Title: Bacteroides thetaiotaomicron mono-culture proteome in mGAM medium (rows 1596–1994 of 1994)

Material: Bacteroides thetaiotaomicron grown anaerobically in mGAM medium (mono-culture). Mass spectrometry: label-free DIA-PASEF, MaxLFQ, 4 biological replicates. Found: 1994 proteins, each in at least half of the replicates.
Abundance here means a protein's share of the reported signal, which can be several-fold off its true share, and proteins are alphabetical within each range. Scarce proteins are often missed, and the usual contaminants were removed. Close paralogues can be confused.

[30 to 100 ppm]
Symbol	Protein name
bioC	Malonyl-[acyl-carrier protein] O-methyltransferase
BT_0121	Transcriptional regulator, ArsR family
BT_0154	Periplasmic protease
BT_0159	Rubrerythrin family protein
BT_0225	Outer membrane protein beta-barrel domain-containing protein
BT_0239	Thiol:disulfide interchange protein
BT_0254	UPF0313 protein BT_0254
BT_0324	DUF4252 domain-containing protein
BT_0328	Porin
BT_0335	ATPase
BT_0356	Aldose 1-epimerase
BT_0380	Nucleotide sugar epimerase
BT_0419	Putative pre-16S rRNA nuclease
BT_0445	Endoglucanase E (EGE)
BT_0458	Beta-mannosidase B
BT_0519	Protein with hemerythrin HHE cation binding region
BT_0540	Exopolyphosphatase
BT_0581	Acetyltransferase, GNAT family
BT_0640	Fe-S oxidoreductases family 2
BT_0660	Prokaryotic ATPase
BT_0695	ABC transporter, permease protein
BT_0721	DNA repair and recombination protein, putative helicase
BT_0727	Clostripain-related protein
BT_0729	Transcriptional regulator
BT_0731	Occludin
BT_0743	Penicillin-binding protein 1A (PBP-1a)
BT_0780	Acetyltransferase
BT_0824	Transcriptional regulator (LacI family)
BT_0848	Uncharacterized protein
BT_0955	Uncharacterized protein
BT_0962	Aldo/keto reductase
BT_1053	RNA polymerase ECF-type sigma factor
BT_1079	Acetyltransferase
BT_1099	Arginase
BT_1150	DNA polymerase III-like, beta chain
BT_1236	2,3-cyclic-nucleotide 2-phosphodiesterase
BT_1313	L-Ala-D/L-Glu epimerase
BT_1320	Phosphate-specific transport system accessory protein PhoU
BT_1411	Methylated-DNA--protein-cysteine methyltransferase
BT_1429	General stress protein
BT_1482	Two-component system response regulator
BT_1485	DUF5106 domain-containing protein
BT_1496	Hemolysin-related protein, containing CBS domain
BT_1538	Peptidoglycan hydrolase
BT_1553	SusD homolog
BT_1625	alpha-L-fucosidase
BT_1695	Outer membrane efflux protein
BT_1745	ATP-grasp domain-containing protein
BT_1770	Transmembrane protein
BT_1810	GAF domain-containing protein
BT_1837	GTP-binding protein, putative GTPase
BT_1842	alpha-L-fucosidase
BT_1872	Periplasmic beta-glucosidase
BT_1896	Cell surface antigen
BT_1922	N-acetylmuramoyl-L-alanine amidase
BT_1939	Outer membrane receptor
BT_1986	Ribose 5-phosphate isomerase A
BT_2067	NADH:flavin oxidoreductase
BT_2073	Helicase
BT_2180	Haloacid dehalogenase-like family hydrolase
BT_2210	DUF86 domain-containing protein
BT_2252	Multidrug efflux membrane fusion protein
BT_2253	Outer membrane protein TolC
BT_2328	DUF3800 domain-containing protein
BT_2355	Site-specific DNA-methyltransferase
BT_2374	DUF3857 domain-containing protein
BT_2387	O-acetylhomoserine (Thiol)-lyase
BT_2404	asparaginase
BT_2405	AAA domain-containing protein
BT_2420	histidine kinase
BT_2463	RNA polymerase ECF-type sigma factor
BT_2498	Outer membrane efflux protein
BT_2512	Cation-transporting ATPase, P-type, putative zinc-transporting ATPase
BT_2523	alpha-L-rhamnosidase
BT_2540	histidine kinase
BT_2631	Glycoside hydrolase family 73
BT_2664	Phosphate ABC transporter, phosphate-binding component
BT_2676a	Uncharacterized protein
BT_2686	Cation efflux transporter
BT_2691	Methenyltetrahydrofolate cyclohydrolase
BT_2693	glutamate formimidoyltransferase
BT_2744	Acetyltransferase
BT_2751	Neuramindase-like protein
BT_2832	Rhomboid family protein
BT_2833	Endonuclease/exonuclease/phosphatase-like protein
BT_2838	Lipoprotein releasing system transmembrane permease
BT_2981	Uncharacterized protein
BT_3018	Mechano-sensitive ion channel
BT_3040	DNA-binding protein
BT_3041	Viral histone-like protein
BT_3069	Disulphide-isomerase
BT_3070	Smf protein DNA processing chain A
BT_3082	2,6-beta-D-fructofuranosidase
BT_3229	TatD-related DNase
BT_3242	Substrate import-associated zinc metallohydrolase lipoprotein
BT_3288	Integral membrane protein
BT_3294	Alpha-glucosidase
BT_3309	Transcriptional regulator
BT_3312	Glucosylceramidase
BT_3327	ATP-dependent DNA helicase recG
BT_3371	Glycoside transferase family 2
BT_3381	DUF5722 domain-containing protein
BT_3383	Homeodomain-like protein
BT_3384	Histone-like bacterial DNA-binding protein
BT_3414	Mg2+/Co2+ transporter
BT_3462	TPR domain protein
BT_3516	Arabinan endo-1,5-alpha-L-arabinosidase A
BT_3519	SusC homolog
BT_3520	SusD homolog
BT_3524	Alpha-1,6-mannanase
BT_3527	Alpha-1,2-mannosidase
BT_3528	Glycoside hydrolase family 125 protein
BT_3586	Dehydrogenase
BT_3602	DUF5018 domain-containing protein
BT_3612	Peptidyl-prolyl cis-trans isomerase
BT_3621	Amidase enhancer
BT_3638	Na+/H+ anti-porter
BT_3639	ThiF family protein, putative dinucleotide-utilizing enzyme involved in molybdopterin and thiamine biosynthesis
BT_3685	Beta-glucanase
BT_3783	Endonuclease/exonuclease/phosphatase family protein
BT_3790	DUF1735 domain-containing protein
BT_3846	Peptidyl-prolyl cis-trans isomerase
BT_3854	SusC homolog
BT_3856	DUF3823 domain-containing protein
BT_3870	Nodulation protein L
BT_3879	Translation initiation factor SUI1
BT_3903	Transporter, putative
BT_3956	alpha-L-fucosidase
BT_3964	Secretory protein
BT_3989	Uncharacterized protein
BT_4000	DUF5683 domain-containing protein
BT_4014	Type II restriction endonuclease
BT_4050	beta-galactosidase
BT_4053	Mechanosensing system component YbdG
BT_4057	histidine kinase
BT_4105	Hexuronate transporter
BT_4108	Glycoside hydrolase family 15
BT_4128	Sua5/yciO/yrdC family protein
BT_4155	Pectate lyase
BT_4213	TPM domain-containing protein
BT_4247	SusC homolog
BT_4258	5-formyltetrahydrofolate cyclo-ligase
BT_4316	Lipoprotein
BT_4337	beta-N-acetylhexosaminidase
BT_4377	Tetratricopeptide repeat protein
BT_4474	KamA family protein
BT_4526	Metallophosphoesterase
BT_4532	Uncharacterized protein
BT_4596	Uncharacterized protein
BT_4627	site-specific DNA-methyltransferase (adenine-specific)
BT_4663	histidine kinase
BT_4706	Anti-sigma factor
BT_4716	Redox-sensitive transcriptional activator
BT_p548203	MarR family transcriptional regulator
BT_p548230	Uncharacterized protein
coaBC	Coenzyme A biosynthesis bifunctional protein CoaBC
dapL	LL-diaminopimelate aminotransferase
dnaA	Chromosomal replication initiator protein DnaA
dnaG	DNA primase
glaB	Alpha-1,3-galactosidase B
ispE	4-diphosphocytidyl-2-C-methyl-D-erythritol kinase
lolD	Lipoprotein-releasing system ATP-binding protein LolD
lpxK	Tetraacyldisaccharide 4'-kinase
mraY	Phospho-N-acetylmuramoyl-pentapeptide-transferase
mscL	Large-conductance mechanosensitive channel
pstB	Phosphate import ATP-binding protein PstB
rlmH	Ribosomal RNA large subunit methyltransferase H
rnhB	Ribonuclease HII
rnz	Ribonuclease Z
truA	tRNA pseudouridine synthase A
uvrC	UvrABC system protein C
xerC	Tyrosine recombinase XerC

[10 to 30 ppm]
Gene	Name
BT_0008	GCN5-related N-acetyltransferase
BT_0030	SusD homolog
BT_0199	Thioesterase superfamily like protein
BT_0224	Lipocalin-like protein
BT_0243	1-acyl-sn-glycerol-3-phosphate acyltransferase
BT_0259	Omega-amidase YafV
BT_0267	histidine kinase
BT_0379	UDP-glucose 6-dehydrogenase
BT_0386	F420H2-dehydrogenase
BT_0455	exo-alpha-sialidase
BT_0506	beta-N-acetylhexosaminidase
BT_0543	Glutamine synthetase
BT_0553	Glutamate synthase [NADPH] large chain
BT_0561	ABC transport system, lipoprotein
BT_0566	Alanyl-tRNA synthetase
BT_0583	Membrane protein
BT_0609	Glycoside transferase family 4
BT_0637	DNA recombination protein rmuC-like protein
BT_0649	Thiamine biosynthesis protein ThiH
BT_0683	Alpha-glucosidase
BT_0693	ABC transport system, membrane protein
BT_0725	dTDP-4-dehydrorhamnose reductase
BT_0740	Flavoredoxin
BT_0749	histidine kinase
BT_0754	SusC homolog
BT_0757	Beta-galactosidase
BT_0767	Para-aminobenzoate synthase component I
BT_0838	tRNA1(Val) (adenine(37)-N6)-methyltransferase
BT_0878	ABC transporter, ATP-binding protein
BT_0887	Type I restriction enzyme R protein N-terminal domain-containing protein
BT_0890	DNA-binding protein
BT_0917	CinA-like protein
BT_0921	Translocation and assembly module TamB C-terminal domain-containing protein
BT_0931	Uncharacterized protein
BT_0938	Uncharacterized protein
BT_0951	Uncharacterized protein
BT_0954	Outer membrane protein
BT_0961	TonB-dependent outer membrane receptor
BT_1055	Pyruvate formate-lyase activating enzyme
BT_1070	Predicted phosphoadenosine phosphosulfate reductase
BT_1076	Two-component system response regulator
BT_1229	Uncharacterized transporter BT_1229
BT_1254	Inner membrane protein
BT_1304	Transcriptional regulator
BT_1306	ABC transporter ATP-binding protein
BT_1315	Ribonuclease BN
BT_1340	Lipopolysaccharide biosynthesis glycosyltransferase
BT_1344	Glycoside transferase family 4
BT_1369	DUF4348 domain-containing protein
BT_1396	Transcription regulator, AraC family
BT_1406	Transcriptional regulator, TetR family
BT_1437	Glycerate kinase family protein
BT_1447	histidine kinase
BT_1472	Glycoside transferase family 2
BT_1498	Adenine DNA glycosylase
BT_1510	Rpn family recombination-promoting nuclease/putative transposase
BT_1532	ABC transporter permease
BT_1572	RNA polymerase ECF-type sigma factor
BT_1594	Ferredoxin
BT_1626	Beta-galactosidase
BT_1635	histidine kinase
BT_1663	Pullulanase
BT_1677	Hydrolase
BT_1744	S-layer protein
BT_1751	Glycine betaine transport ATP-binding protein
BT_1768	Beta-galactosidase
BT_1792	Cell surface protein
BT_1831	L,D-TPase catalytic domain-containing protein
BT_1844	Ferric uptake regulation protein
BT_1848	DNA helicase RecQ
BT_1889	Phosphoglycerate mutase family protein
BT_2003	Membrane peptidase
BT_2038	Cation efflux system protein
BT_2044	RNA polymerase sigma factor
BT_2098	Fe3+ ABC transporter, periplasmic iron-binding protein
BT_2117	Outer membrane protein, putative
BT_2168	Heme chaperone HemW
BT_2238	Biotin--(Acetyl-CoA carboxylase) synthetase
BT_2278	Lipoprotein, putative
BT_2370	DinB-like domain-containing protein
BT_2380	Oxidoreductase
BT_2391	histidine kinase
BT_2431	Uncharacterized protein
BT_2496	ABC transporter, ATP-binding protein
BT_2502	Uncharacterized protein
BT_2511	Transcription regulator
BT_2558	Transposase
BT_2574	histidine kinase
BT_2625	SusD homolog
BT_2627	Cell surface protein, have conserved domain
BT_2632	Glycoside hydrolase family 125 protein
BT_2688	Outer membrane efflux protein
BT_2695	Uncharacterized protein
BT_2773	Forkhead-associated protein-like protein
BT_2777	Dynamin N-terminal domain-containing protein
BT_2851	Alpha-galactosidase
BT_2910	Transcriptional regulator
BT_2923	histidine kinase
BT_2935	Uncharacterized protein
BT_2961	Lipase
BT_3000	Bacteriophage T5 Orf172 DNA-binding domain-containing protein
BT_3004	SWIM Zn-finger domain protein
BT_3021	DUF2264 domain-containing protein
BT_3038	Anti-sigma factor
BT_3052	Transcriptional regulator
BT_3091	Regulatory protein
BT_3148	DUF6562 domain-containing protein
BT_3183	DUF4884 domain-containing protein
BT_3189	Uncharacterized protein
BT_3262	DUF1266 domain-containing protein
BT_3275	Zinc-dependent metalloprotease
BT_3318	Signal peptidase I
BT_3328	DUF4955 domain-containing protein
BT_3331	SusD homolog
BT_3349	Endo-4-O-sulfatase
BT_3353	Snf2 family helicase
BT_3367	Glycoside transferase family 4
BT_3368	Glycoside transferase family 4
BT_3370	Glycoside transferase family 2
BT_3373	Spermidine n1-acetyltransferase
BT_3377	Peptide O-xylosyltransferase
BT_3379	Glycoside transferase family 2
BT_3397	Pyruvate ferredoxin oxidoreductase
BT_3486	N-acetylgalactosamine-6-sulfatase
BT_3556	Transcriptional regulator
BT_3565	TonB-dependent receptor
BT_3587	Glucosamine-6-phosphate isomerase
BT_3607	DUF4434 domain-containing protein
BT_3677	DUF2264 domain-containing protein
BT_3720	Aminotransferase
BT_3721	DUF2007 domain-containing protein
BT_3741	Uncharacterized protein
BT_3787	IPT/TIG domain-containing protein
BT_3805	histidine kinase
BT_3847	Peptidyl-prolyl cis-trans isomerase
BT_3855	SusD homolog
BT_3860	Concanavalin A-like lectin/glucanase
BT_3896	TonB
BT_3898	TonB
BT_3907	N-6 Adenine-specific DNA methylase
BT_3909	Uncharacterized protein
BT_3924	ATP-dependent DNA helicase RecG
BT_3957	Transcriptional regulator
BT_3992	Anti-sigma factor
BT_3997	Transcriptional regulator
BT_4004	Lipid-A-disaccharide synthase
BT_4005	NigD-like C-terminal domain-containing protein
BT_4013	Restriction endonuclease
BT_4038	SusD homolog
BT_4039	SusC homolog
BT_4096	Lipolytic enzyme, G-D-S-L family
BT_4104	DNA helicase
BT_4114	SusC homolog
BT_4198	Regulatory protein
BT_4199	Transcriptional regulator
BT_4200	Transcriptional regulator
BT_4214	Hydrolase of the alpha/beta superfamily
BT_4250	RNA polymerase ECF-type sigma factor
BT_4252	Glycosyl hydrolase family 109 protein 2
BT_4347	RNA polymerase ECF-type sigma factor
BT_4380	PqqD family protein
BT_4389	Purine nucleoside phosphorylase BT_4389
BT_4395	O-GlcNAcase BT_4395
BT_4398	TPR domain-containing protein
BT_4412	Transglutaminase-like protein
BT_4418	Cell division protein ZapA
BT_4480	Cell surface protein
BT_4488	Formamidopyrimidine-DNA glycosylase
BT_4496	Oxidoreductase
BT_4502	SGNH hydrolase-type esterase domain-containing protein
BT_4509	HEPN domain-containing protein
BT_4511	Uncharacterized protein
BT_4542	Type I restriction enzyme EcoR124II specificity protein
BT_4558	tRNA(Ile)-lysidine/2-thiocytidine synthase N-terminal domain-containing protein
BT_4585	Na+/H+ anitporter
BT_4599	Transcriptional regulator
BT_4625	site-specific DNA-methyltransferase (adenine-specific)
BT_4635	Anti-sigma factor
BT_4658	Glucuronyl hydrolase
BT_4659	SusD homolog
BT_4667	Beta-galactosidase
BT_4720	RNA polymerase ECF-type sigma factor
BT_p548202	Uncharacterized protein
BT_p548205	Replication protein B
BT_p548208	Mobilization protein C
BT_p548222	Uncharacterized protein
dapF	Diaminopimelate epimerase
dut	Deoxyuridine 5'-triphosphate nucleotidohydrolase
hutI	Imidazolonepropionase
miaA1	tRNA dimethylallyltransferase 1
panD	Aspartate 1-decarboxylase
rhaA	L-rhamnose isomerase
rlmF	Ribosomal RNA large subunit methyltransferase F
tatC	Sec-independent protein translocase protein TatC
tilS	tRNA(Ile)-lysidine synthase

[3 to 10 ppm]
Gene name	Protein
BT_0209	DUF5003 domain-containing protein
BT_0801	Arsenical resistance operon trans-acting repressor
BT_0834	Permease
BT_0996	Beta-galactosidase
BT_1087	Xylanase
BT_1183	histidine kinase
BT_1256	DUF2089 domain-containing protein
BT_1545	Cyclic nucleotide-binding domain-containing protein
BT_1636	Arylsulfatase
BT_1690	TPR domain-containing protein
BT_1835	Biotin synthase
BT_2095	Surface layer protein
BT_2202	Outer membrane protein, probably involved in nutrient binding
BT_2204	Transmembrane protein
BT_2205	Protein with phospholipase A2, active site
BT_2761	Class I SAM-dependent methyltransferase
BT_3008	Uncharacterized protein
BT_3049	histidine kinase
BT_3097	histidine kinase
BT_3187	Penicillin-binding protein, D-alanyl-D-alanine carboxypeptidase
BT_3418	Thiol:disulfide interchange protein
BT_3645	histidine kinase
BT_4143	Iron-sulfur cluster binding protein
BT_4344	DUF4011 domain-containing protein
BT_4394	beta-N-acetylhexosaminidase
BT_4482	Radical SAM core domain-containing protein
BT_4593	YbbR-like domain-containing protein
BT_4745	YobI-like P-loop NTPase domain-containing protein
BT_p548223	Winged helix-turn-helix domain-containing protein
prmC	Release factor glutamine methyltransferase
rpe	Ribulose-phosphate 3-epimerase

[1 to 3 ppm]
Gene	Name
BT_0126	Six-hairpin glycosidase